== Rattus norvegicus Similar to human chromosome 11 open reading frame 54 (C8h11orf54) ==

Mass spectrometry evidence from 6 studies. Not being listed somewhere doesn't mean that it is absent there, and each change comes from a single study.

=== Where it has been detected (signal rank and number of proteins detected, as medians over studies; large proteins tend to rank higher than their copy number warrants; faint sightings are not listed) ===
- submandibular gland: #460 of 4700 (1 study)
- cochlea: #1200 of 2000 (1 study)
- cerebellar white matter: #2100 of 4900 (1 study)
- cerebellum molecular layer: #2500 of 5100 (1 study)
- spinal cord: #3200 of 7100 (1 study)
- bone marrow mesenchymal stromal cells: #3900 of 7300 (1 study)
- frontal cortex: #3300 of 4800 (1 study)